CHLRE_16g661050v5 – Uncharacterized protein, Chlamydomonas reinhardtii

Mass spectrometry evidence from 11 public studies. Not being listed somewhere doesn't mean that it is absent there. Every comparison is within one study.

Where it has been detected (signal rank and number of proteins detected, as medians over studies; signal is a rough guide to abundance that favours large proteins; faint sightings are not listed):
- cultured cells: rank 540 of 2600 (9 studies, middle half 310 to 820)

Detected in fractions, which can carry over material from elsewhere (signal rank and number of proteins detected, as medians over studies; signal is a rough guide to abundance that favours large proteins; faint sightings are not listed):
- culture medium: rank 58 of 450 (1 study)
- cultured cells, thylakoids: rank 420 of 2200 (1 study)